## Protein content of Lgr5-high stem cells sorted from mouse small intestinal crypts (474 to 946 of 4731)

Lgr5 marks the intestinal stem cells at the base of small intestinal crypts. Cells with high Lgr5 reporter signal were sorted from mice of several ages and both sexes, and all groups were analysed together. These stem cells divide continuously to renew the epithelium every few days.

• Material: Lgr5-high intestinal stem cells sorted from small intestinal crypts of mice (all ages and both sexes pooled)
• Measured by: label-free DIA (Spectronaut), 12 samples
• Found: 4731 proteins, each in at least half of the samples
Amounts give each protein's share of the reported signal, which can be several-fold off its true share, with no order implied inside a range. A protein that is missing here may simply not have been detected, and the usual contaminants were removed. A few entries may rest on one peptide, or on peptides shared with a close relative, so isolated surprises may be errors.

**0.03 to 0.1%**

| gene | protein |
| --- | --- |
| Acot7 | Cytosolic acyl coenzyme A thioester hydrolase |
| Actr3 | Actin-related protein 3 |
| Ahsa1 | Activator of 90 kDa heat shock protein ATPase homolog 1 |
| Akr1c13 | Aldo-keto reductase family 1 member C13 |
| Akr7a2 | Aflatoxin B1 aldehyde reductase member 2 |
| Anxa2 | Annexin A2 |
| Ap2m1 | AP-2 complex subunit mu |
| Api5 | Apoptosis inhibitor 5 |
| Atp5if1 | ATPase inhibitor, mitochondrial |
| Atp5mk | ATP synthase F(0) complex subunit k, mitochondrial |
| Cand1 | Cullin-associated NEDD8-dissociated protein 1 |
| Caprin1 | Caprin-1 |
| Casp3 | Caspase-3 |
| Cdv3 | Protein CDV3 |
| Ces1d | Carboxylesterase 1D |
| Chdh | Choline dehydrogenase, mitochondrial |
| Clic1 | Chloride intracellular channel protein 1 |
| Cndp2 | Cytosolic non-specific dipeptidase |
| Cnpy2 | Protein canopy homolog 2 |
| Cox7a2 | Cytochrome c oxidase subunit 7A2, mitochondrial |
| Ctnnd1 | Catenin delta-1 |
| Dars1 | Aspartate--tRNA ligase, cytoplasmic |
| Ddx21 | Nucleolar RNA helicase 2 |
| Dek | Protein DEK |
| Dlat | Dihydrolipoyllysine-residue acetyltransferase component of pyruvate dehydrogenase complex, mitochondrial |
| Dlst | Dihydrolipoyllysine-residue succinyltransferase component of 2-oxoglutarate dehydrogenase complex, mitochondrial |
| Echs1 | Enoyl-CoA hydratase, mitochondrial |
| Eci1 | Enoyl-CoA delta isomerase 1, mitochondrial |
| Eif2s2 | Eukaryotic translation initiation factor 2 subunit 2 |
| Eif3l | Eukaryotic translation initiation factor 3 subunit L |
| Eif4a3 | Eukaryotic initiation factor 4A-III |
| Eif6 | Eukaryotic translation initiation factor 6 |
| Erlin2 | Erlin-2 |
| Erp29 | Endoplasmic reticulum resident protein 29 |
| Erp44 | Endoplasmic reticulum resident protein 44 |
| Etf1 | Eukaryotic peptide chain release factor subunit 1 |
| Ezr | Ezrin |
| Fth1 | Ferritin heavy chain |
| Fubp1 | Far upstream element-binding protein 1 |
| Fuca2 | Plasma alpha-L-fucosidase |
| Gars1 | Glycine--tRNA ligase |
| Gcc2 | GRIP and coiled-coil domain-containing protein 2 |
| Gnai2 | Guanine nucleotide-binding protein G(i) subunit alpha-2 |
| Gpd1 | Glycerol-3-phosphate dehydrogenase [NAD(+)], cytoplasmic |
| Gpd1l | Glycerol-3-phosphate dehydrogenase 1-like protein |
| Gpx2 | Glutathione peroxidase 2 |
| H3c2 | Histone H3.2 |
| Hmgb3 | High mobility group protein B3 |
| Hnrnpul2 | Heterogeneous nuclear ribonucleoprotein U-like protein 2 |
| Hprt1 | Hypoxanthine-guanine phosphoribosyltransferase |
| Hsd17b4 | Peroxisomal multifunctional enzyme type 2 |
| Hsph1 | Heat shock protein 105 kDa |
| Idh1 | Isocitrate dehydrogenase [NADP] cytoplasmic |
| Idh3g | Isocitrate dehydrogenase [NAD] subunit gamma 1, mitochondrial |
| Impdh2 | Inosine-5'-monophosphate dehydrogenase 2 |
| Jpt2 | Jupiter microtubule associated homolog 2 |
| Kctd12 | BTB/POZ domain-containing protein KCTD12 |
| Lima1 | LIM domain and actin-binding protein 1 |
| Lrpprc | Leucine-rich PPR motif-containing protein, mitochondrial |
| Mapk1 | Mitogen-activated protein kinase 1 |
| Mapk13 | Mitogen-activated protein kinase 13 |
| Mcm2 | DNA replication licensing factor MCM2 |
| Me2 | NAD-dependent malic enzyme, mitochondrial |
| Mptx1 | Mucosal pentraxin |
| Mrpl12 | Large ribosomal subunit protein bL12m |
| Mttp | Microsomal triglyceride transfer protein large subunit |
| Mybbp1a | Myb-binding protein 1A |
| Myh14 | Myosin-14 |
| Ndufb10 | NADH dehydrogenase [ubiquinone] 1 beta subcomplex subunit 10 |
| Ndufb5 | NADH dehydrogenase [ubiquinone] 1 beta subcomplex subunit 5, mitochondrial |
| Ndufc2 | NADH dehydrogenase [ubiquinone] 1 subunit C2 |
| Ndufv1 | NADH dehydrogenase [ubiquinone] flavoprotein 1, mitochondrial |
| Ndufv2 | NADH dehydrogenase [ubiquinone] flavoprotein 2, mitochondrial |
| Nsfl1c | NSFL1 cofactor p47 |
| Pdha1 | Pyruvate dehydrogenase E1 component subunit alpha, somatic form, mitochondrial |
| Pdxdc1 | Pyridoxal-dependent decarboxylase domain-containing protein 1 |
| Pgrmc1 | Membrane-associated progesterone receptor component 1 |
| Phgdh | D-3-phosphoglycerate dehydrogenase |
| Pigr | Polymeric immunoglobulin receptor |
| Pklr | Pyruvate kinase PKLR |
| Pnp | Purine nucleoside phosphorylase |
| Ppp1ca | Serine/threonine-protein phosphatase PP1-alpha catalytic subunit |
| Ppp2ca | Serine/threonine-protein phosphatase 2A catalytic subunit alpha isoform |
| Ppp2r1a | Serine/threonine-protein phosphatase 2A 65 kDa regulatory subunit A alpha isoform |
| Psma2 | Proteasome subunit alpha type-2 |
| Psma5 | Proteasome subunit alpha type-5 |
| Psmb6 | Proteasome subunit beta type-6 |
| Puf60 | Poly(U)-binding-splicing factor PUF60 |
| Rab7a | Ras-related protein Rab-7a |
| Raly | RNA-binding protein Raly |
| Rbm14 | RNA-binding protein 14 |
| Rbm8a | RNA-binding protein 8A |
| Rnpep | Aminopeptidase B |
| Rpl34 | Large ribosomal subunit protein eL34 |
| Rps17 | Small ribosomal subunit protein eS17 |
| Rtcb | RNA-splicing ligase RtcB homolog |
| Ruvbl2 | RuvB-like 2 |
| Sec61a1 | Protein transport protein Sec61 subunit alpha isoform 1 |
| Sf3b3 | Splicing factor 3B subunit 3 |
| Sfn | 14-3-3 protein sigma |
| Slc3a2 | Amino acid transporter heavy chain SLC3A2 |
| Snd1 | Staphylococcal nuclease domain-containing protein 1 |
| Snu13 | NHP2-like protein 1 |
| Sptan1 | Spectrin alpha chain, non-erythrocytic 1 |
| Ssb | Lupus La protein homolog |
| Ssr4 | Translocon-associated protein subunit delta |
| Stt3a | Dolichyl-diphosphooligosaccharide--protein glycosyltransferase subunit STT3A |
| Sub1 | Activated RNA polymerase II transcriptional coactivator p15 |
| Sucla2 | Succinate--CoA ligase [ADP-forming] subunit beta, mitochondrial |
| Timm13 | Mitochondrial import inner membrane translocase subunit Tim13 |
| Tkfc | Triokinase/FMN cyclase |
| Top1 | DNA topoisomerase 1 |
| Top2a | DNA topoisomerase 2-alpha |
| Tra2b | Transformer-2 protein homolog beta |
| Txnl1 | Thioredoxin-like protein 1 |
| Txnrd1 | Thioredoxin reductase 1, cytoplasmic |
| Ugt1a7 | UDP-glucuronosyltransferase 1A7 |
| Usp14 | Ubiquitin carboxyl-terminal hydrolase 14 |
| Usp54 | Ubiquitin carboxyl-terminal hydrolase 54 |
| Ywhah | 14-3-3 protein eta |

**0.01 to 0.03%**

| gene name | protein name |
| --- | --- |
| Abce1 | ATP-binding cassette sub-family E member 1 |
| Acaa1a | 3-ketoacyl-CoA thiolase A, peroxisomal |
| Acadm | Medium-chain specific acyl-CoA dehydrogenase, mitochondrial |
| Acads | Short-chain specific acyl-CoA dehydrogenase, mitochondrial |
| Acadvl | Very long-chain specific acyl-CoA dehydrogenase, mitochondrial |
| Acin1 | Apoptotic chromatin condensation inducer in the nucleus |
| Acly | ATP-citrate synthase |
| Aco1 | Cytoplasmic aconitate hydratase |
| Acp1 | Low molecular weight phosphotyrosine protein phosphatase |
| Acsl1 | Long-chain-fatty-acid--CoA ligase 1 |
| Acss1 | Acetyl-coenzyme A synthetase 2-like, mitochondrial |
| Actn1 | Alpha-actinin-1 |
| Actr1b | Beta-centractin |
| Actr2 | Actin-related protein 2 |
| Add1 | Alpha-adducin |
| Adh5 | Alcohol dehydrogenase class-3 |
| Adk | Adenosine kinase |
| Adrm1 | Proteasomal ubiquitin receptor ADRM1 |
| Adss2 | Adenylosuccinate synthetase isozyme 2 |
| Afdn | Afadin |
| Ahcyl2 | Putative adenosylhomocysteinase 3 |
| Aimp1 | Aminoacyl tRNA synthase complex-interacting multifunctional protein 1 |
| Alad | Delta-aminolevulinic acid dehydratase |
| Aldh3a2 | Aldehyde dehydrogenase family 3 member A2 |
| Alyref | THO complex subunit 4 |
| Anp32e | Acidic leucine-rich nuclear phosphoprotein 32 family member E |
| Anpep | Aminopeptidase N |
| Anxa13 | Annexin A13 |
| Ap1b1 | AP-1 complex subunit beta-1 |
| Apoo | MICOS complex subunit Mic26 |
| Aprt | Adenine phosphoribosyltransferase |
| Arcn1 | Coatomer subunit delta |
| Arg2 | Arginase-2, mitochondrial |
| Arhgap1 | Rho GTPase-activating protein 1 |
| Arpc1b | Actin-related protein 2/3 complex subunit 1B |
| Arpc2 | Actin-related protein 2/3 complex subunit 2 |
| Arpc3 | Actin-related protein 2/3 complex subunit 3 |
| Arpin | Arpin |
| Arpp19 | cAMP-regulated phosphoprotein 19 |
| Atad3a | ATPase family AAA domain-containing protein 3A |
| Atosa | Atos homolog protein A |
| Atox1 | Copper transport protein ATOX1 |
| Atp2a2 | Sarcoplasmic/endoplasmic reticulum calcium ATPase 2 |
| B2m | Beta-2-microglobulin |
| B4galnt2 | Beta-1,4 N-acetylgalactosaminyltransferase 2 |
| Bclaf1 | Bcl-2-associated transcription factor 1 |
| Bpnt1 | 3'(2'),5'-bisphosphate nucleotidase 1 |
| Bub3 | Mitotic checkpoint protein BUB3 |
| Bzw1 | eIF5-mimic protein 2 |
| Cacybp | Calcyclin-binding protein |
| Calu | Calumenin |
| Capza2 | F-actin-capping protein subunit alpha-2 |
| Capzb | F-actin-capping protein subunit beta |
| Cat | Catalase |
| Cbr1 | Carbonyl reductase [NADPH] 1 |
| Cbx1 | Chromobox protein homolog 1 |
| Cda | Cytidine deaminase |
| Cdc37 | Hsp90 co-chaperone Cdc37 |
| Cdc42 | Cell division control protein 42 homolog |
| Cept1 | Choline/ethanolaminephosphotransferase 1 |
| Ces2e | Pyrethroid hydrolase Ces2e |
| Chchd3 | MICOS complex subunit Mic19 |
| Chgb | Secretogranin-1 |
| Chmp4b | Charged multivesicular body protein 4b |
| Clca1 | Calcium-activated chloride channel regulator 1 |
| Cldn3 | Claudin-3 |
| Cldn7 | Claudin-7 |
| Clint1 | Clathrin interactor 1 |
| Clps | Colipase |
| Cluh | Clustered mitochondria protein homolog |
| Copb1 | Coatomer subunit beta |
| Copb2 | Coatomer subunit beta' |
| Copg1 | Coatomer subunit gamma-1 |
| Copz1 | Coatomer subunit zeta-1 |
| Coro1b | Coronin-1B |
| Coro1c | Coronin-1C |
| Cox17 | Cytochrome c oxidase copper chaperone |
| Cox20 | Cytochrome c oxidase assembly protein COX20, mitochondrial |
| Cox7c | Cytochrome c oxidase subunit 7C, mitochondrial |
| Cpne3 | Copine-3 |
| Cryl1 | Lambda-crystallin homolog |
| Cse1l | Exportin-2 |
| Ctbp1 | C-terminal-binding protein 1 |
| Cth | Cystathionine gamma-lyase |
| Ctnna2 | Catenin alpha-2 |
| Ctsb | Cathepsin B |
| Ctsd | Cathepsin D |
| Ctsz | Cathepsin Z |
| Cwc27 | Spliceosome-associated protein CWC27 homolog |
| Dad1 | Dolichyl-diphosphooligosaccharide--protein glycosyltransferase subunit DAD1 |
| Dazap1 | DAZ-associated protein 1 |
| Dclk1 | Serine/threonine-protein kinase DCLK1 |
| Dclk2 | Serine/threonine-protein kinase DCLK2 |
| Ddb1 | DNA damage-binding protein 1 |
| Ddt | D-dopachrome decarboxylase |
| Ddx39a | ATP-dependent RNA helicase DDX39A |
| Ddx6 | Probable ATP-dependent RNA helicase DDX6 |
| Defa9 | Alpha-defensin 9 |
| Dhfr | Dihydrofolate reductase |
| Dhx15 | ATP-dependent RNA helicase DHX15 |
| Dnaja1 | DnaJ homolog subfamily A member 1 |
| Dnpep | Aspartyl aminopeptidase |
| Dpysl2 | Dihydropyrimidinase-related protein 2 |
| Dync1h1 | Cytoplasmic dynein 1 heavy chain 1 |
| Dynll2 | Dynein light chain 2, cytoplasmic |
| Ebp | 3-beta-hydroxysteroid-Delta(8),Delta(7)-isomerase |
| Eif1b | Eukaryotic translation initiation factor 1b |
| Eif2s3x | Eukaryotic translation initiation factor 2 subunit 3, X-linked |
| Eif2s3y | Eukaryotic translation initiation factor 2 subunit 3, Y-linked |
| Eif3a | Eukaryotic translation initiation factor 3 subunit A |
| Eif3d | Eukaryotic translation initiation factor 3 subunit D |
| Eif3e | Eukaryotic translation initiation factor 3 subunit E |
| Eif3f | Eukaryotic translation initiation factor 3 subunit F |
| Eif3g | Eukaryotic translation initiation factor 3 subunit G |
| Eif3i | Eukaryotic translation initiation factor 3 subunit I |
| Eif3k | Eukaryotic translation initiation factor 3 subunit K |
| Eif4b | Eukaryotic translation initiation factor 4B |
| Eif4g1 | Eukaryotic translation initiation factor 4 gamma 1 |
| Eif5 | Eukaryotic translation initiation factor 5 |
| Eprs1 | Bifunctional glutamate/proline--tRNA ligase |
| Erap1 | Endoplasmic reticulum aminopeptidase 1 |
| Ergic1 | Endoplasmic reticulum-Golgi intermediate compartment protein 1 |
| Etfdh | Electron transfer flavoprotein-ubiquinone oxidoreductase, mitochondrial |
| Farsb | Phenylalanine--tRNA ligase beta subunit |
| Fasn | Fatty acid synthase |
| Fbp1 | Fructose-1,6-bisphosphatase 1 |
| Fen1 | Flap endonuclease 1 |
| Fkbp3 | Peptidyl-prolyl cis-trans isomerase FKBP3 |
| Ftl1 | Ferritin light chain 1 |
| Galk1 | Galactokinase |
| Galm | Galactose mutarotase |
| Galnt12 | Polypeptide N-acetylgalactosaminyltransferase 12 |
| Gart | Trifunctional purine biosynthetic protein adenosine-3 |
| Gfus | GDP-L-fucose synthase |
| Glo1 | Lactoylglutathione lyase |
| Glod4 | Glyoxalase domain-containing protein 4 |
| Glrx3 | Glutaredoxin-3 |
| Glrx5 | Glutaredoxin-related protein 5, mitochondrial |
| Gls | Glutaminase kidney isoform, mitochondrial |
| Gna11 | Guanine nucleotide-binding protein subunit alpha-11 |
| Golga3 | Golgin subfamily A member 3 |
| Got1 | Aspartate aminotransferase, cytoplasmic |
| Gpd2 | Glycerol-3-phosphate dehydrogenase, mitochondrial |
| Gpi | Glucose-6-phosphate isomerase |
| Gpx1 | Glutathione peroxidase 1 |
| Grhpr | Glyoxylate reductase/hydroxypyruvate reductase |
| Grpel1 | GrpE protein homolog 1, mitochondrial |
| Gspt1 | Eukaryotic peptide chain release factor GTP-binding subunit ERF3A |
| Gsr | Glutathione reductase, mitochondrial |
| Gss | Glutathione synthetase |
| Gstt2 | Glutathione S-transferase theta-2 |
| Gtf2a1 | Transcription initiation factor IIA subunit 1 |
| H2ac21 | Histone H2A type 2-B |
| Hars1 | Histidine--tRNA ligase, cytoplasmic |
| Hdac1 | Histone deacetylase 1 |
| Hm13 | Signal peptide peptidase |
| Hmga1 | High mobility group protein HMG-I/HMG-Y |
| Hnf4a | Hepatocyte nuclear factor 4-alpha |
| Hnrnpdl | Heterogeneous nuclear ribonucleoprotein D-like |
| Hsd17b11 | Estradiol 17-beta-dehydrogenase 11 |
| Hsd17b12 | Very-long-chain 3-oxoacyl-CoA reductase |
| Iars1 | Isoleucine--tRNA ligase, cytoplasmic |
| Igkc | Immunoglobulin kappa constant |
| Ilf2 | Interleukin enhancer-binding factor 2 |
| Immt | MICOS complex subunit Mic60 |
| Impa1 | Inositol monophosphatase 1 |
| Iqgap1 | Ras GTPase-activating-like protein IQGAP1 |
| Isyna1 | Inositol-3-phosphate synthase 1 |
| Itgb6 | Integrin beta-6 |
| Ivd | Isovaleryl-CoA dehydrogenase, mitochondrial |
| Jchain | Immunoglobulin J chain |
| Jpt1 | Jupiter microtubule associated homolog 1 |
| Jup | Junction plakoglobin |
| Kars1 | Lysine--tRNA ligase |
| Khdrbs1 | KH domain-containing, RNA-binding, signal transduction-associated protein 1 |
| Lad1 | Ladinin-1 |
| Lamp2 | Lysosome-associated membrane glycoprotein 2 |
| Lap3 | Cytosol aminopeptidase |
| Lars1 | Leucine--tRNA ligase, cytoplasmic |
| Letm1 | Mitochondrial proton/calcium exchanger protein |
| Lmna | Prelamin-A/C |
| Lmnb2 | Lamin-B2 |
| Lonp1 | Lon protease homolog, mitochondrial |
| Lsm3 | U6 snRNA-associated Sm-like protein LSm3 |
| Lsm8 | U6 snRNA-associated Sm-like protein LSm8 |
| Lypla1 | Acyl-protein thioesterase 1 |
| Mapk1ip1l | MAPK-interacting and spindle-stabilizing protein-like |
| Mapre1 | Microtubule-associated protein RP/EB family member 1 |
| Mcm3 | DNA replication licensing factor MCM3 |
| Mcm4 | DNA replication licensing factor MCM4 |
| Mcm5 | DNA replication licensing factor MCM5 |
| Mcm6 | DNA replication licensing factor MCM6 |
| Mcm7 | DNA replication licensing factor MCM7 |
| Mcu | Calcium uniporter protein, mitochondrial |
| Metap1 | Methionine aminopeptidase 1 |
| Mgst1 | Microsomal glutathione S-transferase 1 |
| Mgst3 | Glutathione S-transferase 3, mitochondrial |
| Mmp7 | Matrilysin |
| Mogs | Mannosyl-oligosaccharide glucosidase |
| Mtpn | Myotrophin |
| Muc13 | Mucin-13 |
| Mvp | Major vault protein |
| Myo1d | Unconventional myosin-Id |
| Myo6 | Unconventional myosin-VI |
| Nap1l1 | Nucleosome assembly protein 1-like 1 |
| Nap1l4 | Nucleosome assembly protein 1-like 4 |
| Napa | Alpha-soluble NSF attachment protein |
| Ndufa13 | NADH dehydrogenase [ubiquinone] 1 alpha subcomplex subunit 13 |
| Ndufa2 | NADH dehydrogenase [ubiquinone] 1 alpha subcomplex subunit 2 |
| Ndufab1 | Acyl carrier protein, mitochondrial |
| Ndufb4 | NADH dehydrogenase [ubiquinone] 1 beta subcomplex subunit 4 |
| Ndufb7 | NADH dehydrogenase [ubiquinone] 1 beta subcomplex subunit 7 |
| Ndufb9 | NADH dehydrogenase [ubiquinone] 1 beta subcomplex subunit 9 |
| Ndufs4 | NADH dehydrogenase [ubiquinone] iron-sulfur protein 4, mitochondrial |
| Ndufs6 | NADH dehydrogenase [ubiquinone] iron-sulfur protein 6, mitochondrial |
| Ndufv3 | NADH dehydrogenase [ubiquinone] flavoprotein 3, mitochondrial |
| Nherf1 | Na(+)/H(+) exchange regulatory cofactor NHE-RF1 |
| Nipsnap1 | Protein NipSnap homolog 1 |
| Nmt1 | Glycylpeptide N-tetradecanoyltransferase 1 |
| Nop56 | Nucleolar protein 56 |
| Npepps | Puromycin-sensitive aminopeptidase |
| Nsun2 | RNA cytosine C(5)-methyltransferase NSUN2 |
| Nt5c | 5'(3')-deoxyribonucleotidase, cytosolic type |
| Nucb1 | Nucleobindin-1 |
| Nudc | Nuclear migration protein nudC |
| Nup93 | Nuclear pore complex protein Nup93 |
| Ola1 | Obg-like ATPase 1 |
| Otub1 | Ubiquitin thioesterase OTUB1 |
| Pabpn1 | Polyadenylate-binding protein 2 |
| Pafah1b3 | Platelet-activating factor acetylhydrolase IB subunit alpha1 |
| Pak2 | Serine/threonine-protein kinase PAK 2 |
| Pcbd1 | Pterin-4-alpha-carbinolamine dehydratase |
| Pcca | Propionyl-CoA carboxylase alpha chain, mitochondrial |
| Pccb | Propionyl-CoA carboxylase beta chain, mitochondrial |
| Pcdh20 | Protocadherin-20 |
| Pck1 | Phosphoenolpyruvate carboxykinase, cytosolic [GTP] |
| Pck2 | Phosphoenolpyruvate carboxykinase [GTP], mitochondrial |
| Pcnp | PEST proteolytic signal-containing nuclear protein |
| Pdap1 | 28 kDa heat- and acid-stable phosphoprotein |
| Pfas | Phosphoribosylformylglycinamidine synthase |
| Pgam1 | Phosphoglycerate mutase 1 |
| Pgls | 6-phosphogluconolactonase |
| Pgm2 | Phosphopentomutase |
| Pls1 | Plastin-1 |
| Pls3 | Plastin-3 |
| Ppid | Peptidyl-prolyl cis-trans isomerase D |
| Ppp1cb | Serine/threonine-protein phosphatase PP1-beta catalytic subunit |
| Prdx5 | Peroxiredoxin-5, mitochondrial |
| Prep | Prolyl endopeptidase |
| Prmt1 | Protein arginine N-methyltransferase 1 |
| Prpf19 | Pre-mRNA-processing factor 19 |
| Prpf8 | Pre-mRNA-processing-splicing factor 8 |
| Psmb10 | Proteasome subunit beta type-10 |
| Psmb2 | Proteasome subunit beta type-2 |
| Psmb4 | Proteasome subunit beta type-4 |
| Psmb8 | Proteasome subunit beta type-8 |
| Psmc2 | 26S proteasome regulatory subunit 7 |
| Psmc5 | 26S proteasome regulatory subunit 8 |
| Psmd11 | 26S proteasome non-ATPase regulatory subunit 11 |
| Psmd13 | 26S proteasome non-ATPase regulatory subunit 13 |
| Psmd4 | 26S proteasome non-ATPase regulatory subunit 4 |
| Psme2 | Proteasome activator complex subunit 2 |
| Psmg1 | Proteasome assembly chaperone 1 |
| Ptgr1 | Prostaglandin reductase 1 |
| Ptpa | Serine/threonine-protein phosphatase 2A activator |
| Pycr3 | Pyrroline-5-carboxylate reductase 3 |
| Pygb | Glycogen phosphorylase, brain form |
| Q91V76 | Ester hydrolase C11orf54 homolog |
| Qdpr | Dihydropteridine reductase |
| Rab5a | Ras-related protein Rab-5A |
| Rab8a | Ras-related protein Rab-8A |
| Rac1 | Ras-related C3 botulinum toxin substrate 1 |
| Rap1a | Ras-related protein Rap-1A |
| Rars1 | Arginine--tRNA ligase, cytoplasmic |
| Rbbp4 | Histone-binding protein RBBP4 |
| Rbm39 | RNA-binding protein 39 |
| Rbp2 | Retinol-binding protein 2 |
| Rcc1 | Regulator of chromosome condensation |
| Rhoa | Transforming protein RhoA |
| Rpl36a | Large ribosomal subunit protein eL42 |
| Rpl39 | Large ribosomal subunit protein eL39 |
| Rps23 | Small ribosomal subunit protein uS12 |
| Rps6ka1 | Ribosomal protein S6 kinase alpha-1 |
| Rrbp1 | Ribosome-binding protein 1 |
| Rtn3 | Reticulon-3 |
| Ruvbl1 | RuvB-like 1 |
| Samm50 | Sorting and assembly machinery component 50 homolog |
| Sar1b | Small COPII coat GTPase SAR1B |
| Sars1 | Serine--tRNA ligase, cytoplasmic |
| Scp2 | Sterol carrier protein 2 |
| Selenbp1 | Methanethiol oxidase |
| Sf3a3 | Splicing factor 3A subunit 3 |
| Sf3b1 | Splicing factor 3B subunit 1 |
| Sfxn1 | Sideroflexin-1 |
| Sh3bgrl | Adapter Sh3bgrl |
| Sh3bgrl3 | SH3 domain-binding glutamic acid-rich-like protein 3 |
| Skp1 | S-phase kinase-associated protein 1 |
| Slc16a1 | Monocarboxylate transporter 1 |
| Slc25a1 | Tricarboxylate transport protein, mitochondrial |
| Slc25a10 | Mitochondrial dicarboxylate carrier |
| Slc25a11 | Mitochondrial 2-oxoglutarate/malate carrier protein |
| Slc25a4 | ADP/ATP translocase 1 |
| Smarca1 | SWI/SNF-related matrix-associated actin-dependent regulator of chromatin subfamily A member 1 |
| Smarca5 | SWI/SNF-related matrix-associated actin-dependent regulator of chromatin subfamily A member 5 |
| Snrnp70 | U1 small nuclear ribonucleoprotein 70 kDa |
| Snrpa | U1 small nuclear ribonucleoprotein A |
| Snrpa1 | U2 small nuclear ribonucleoprotein A' |
| Snrpb/Snrpn | Small nuclear ribonucleoprotein-associated protein B |
| Snrpd1 | Small nuclear ribonucleoprotein Sm D1 |
| Snrpd2 | Small nuclear ribonucleoprotein Sm D2 |
| Snx1 | Sorting nexin-1 |
| Sord | Sorbitol dehydrogenase |
| Spcs2 | Signal peptidase complex subunit 2 |
| Spr | Sepiapterin reductase |
| Sptbn1 | Spectrin beta chain, non-erythrocytic 1 |
| Sqor | Sulfide:quinone oxidoreductase, mitochondrial |
| Srm | Spermidine synthase |
| Srrm2 | Serine/arginine repetitive matrix protein 2 |
| Srrt | Serrate RNA effector molecule homolog |
| Srsf6 | Serine/arginine-rich splicing factor 6 |
| Ssr3 | Translocon-associated protein subunit gamma |
| Ssrp1 | FACT complex subunit SSRP1 |
| Stard10 | START domain-containing protein 10 |
| Stt3b | Dolichyl-diphosphooligosaccharide--protein glycosyltransferase subunit STT3B |
| Sugt1 | Protein SGT1 homolog |
| Supt16h | FACT complex subunit SPT16 |
| Sypl1 | Synaptophysin-like protein 1 |
| Tars1 | Threonine--tRNA ligase 1, cytoplasmic |
| Tbca | Tubulin-specific chaperone A |
| Timm8a1 | Mitochondrial import inner membrane translocase subunit Tim8 A |
| Tlr13 | Toll-like receptor 13 |
| Tmed10 | Transmembrane emp24 domain-containing protein 10 |
| Tmed9 | Transmembrane emp24 domain-containing protein 9 |
| Tomm22 | Mitochondrial import receptor subunit TOM22 homolog |
| Tpm1 | Tropomyosin alpha-1 chain |
| Tpm4 | Tropomyosin alpha-4 chain |
| Tpt1 | Translationally-controlled tumor protein |
| Tubb2b | Tubulin beta-2B chain |
| Twf1 | Twinfilin-1 |
| Txndc12 | Thioredoxin domain-containing protein 12 |
| U2surp | U2 snRNP-associated SURP motif-containing protein |
| Ube2d3 | Ubiquitin-conjugating enzyme E2 D3 |
| Ube2v2 | Ubiquitin-conjugating enzyme E2 variant 2 |
| Ugdh | UDP-glucose 6-dehydrogenase |
| Uggt1 | UDP-glucose:glycoprotein glucosyltransferase 1 |
| Upf1 | Regulator of nonsense transcripts 1 |
| Uqcr10 | Cytochrome b-c1 complex subunit 9 |
| Usp5 | Ubiquitin carboxyl-terminal hydrolase 5 |
| Vps26a | Vacuolar protein sorting-associated protein 26A |
| Vps35 | Vacuolar protein sorting-associated protein 35 |
| Xpnpep1 | Xaa-Pro aminopeptidase 1 |
| Ybx3 | Y-box-binding protein 3 |
| Znf706 | Zinc finger protein 706 |